# CHMP1B Charged multivesicular body protein 1b in Bos taurus [Q5E994]

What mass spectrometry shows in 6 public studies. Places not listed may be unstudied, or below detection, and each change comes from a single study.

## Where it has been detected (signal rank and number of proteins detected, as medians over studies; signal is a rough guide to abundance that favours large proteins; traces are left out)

myoblasts	no. 540 of 4800 (1 study)
MDBK cells	no. 840 of 3100 (1 study)
MDBK cells (Bos taurus with Caprine alphaherpesvirus 1)	no. 860 of 3100 (1 study)
rumen epithelium	no. 1700 of 3000 (1 study)
kidney	no. 3100 of 5200 (1 study)

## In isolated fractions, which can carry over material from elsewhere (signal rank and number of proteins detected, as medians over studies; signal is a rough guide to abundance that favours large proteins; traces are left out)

rod outer segments, membranes	no. 640 of 2900 (1 study)
uterine fluid, extracellular vesicles	no. 550 of 2100 (1 study)